## yhcT – Uncharacterized RNA pseudouridine synthase YhcT, Bacillus subtilis [P54604]

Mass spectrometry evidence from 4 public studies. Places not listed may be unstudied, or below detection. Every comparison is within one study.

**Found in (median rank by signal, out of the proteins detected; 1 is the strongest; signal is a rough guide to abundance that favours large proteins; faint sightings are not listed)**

- spores: no. 810 of 1300 (1 study)
- cultured cells: no. 1000 of 1700 (2 studies, 960 to 1100)

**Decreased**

- 15 min at 54 °C vs before heat shock, ymcA deletion, in Bacillus subtilis cultures grown in LB medium at 37 °C: 3.1-fold (n=3)
- 30 min at 54 °C vs before heat shock, ymcA deletion, in Bacillus subtilis cultures grown in LB medium at 37 °C: 3.6-fold (n=3)